# sdhE, FAD assembly factor SdhE in Escherichia coli [P64559]

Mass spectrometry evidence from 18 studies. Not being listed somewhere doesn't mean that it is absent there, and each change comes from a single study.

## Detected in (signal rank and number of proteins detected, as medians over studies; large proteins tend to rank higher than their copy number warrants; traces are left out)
* cultured cells [no. 1100 of 2000 (14 studies, middle half 710 to 1400)]
* biofilm [no. 1200 of 1800 (1 study)]
* cultured cells (Escherichia coli with Escherichia virus T7) [no. 1600 of 2700 (1 study)]
* cultured cells (Escherichia coli with Escherichia phage hildybeyeler) [no. 1600 of 2400 (1 study)]

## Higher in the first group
* exponential phase vs lag phase [Escherichia coli K-12 DH5α cells grown in M9LB medium]: 1.6-fold (n=3)

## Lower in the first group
* early stationary phase vs exponential phase [Escherichia coli K-12 DH5α cells grown in M9LB medium]: 1.7-fold (n=3)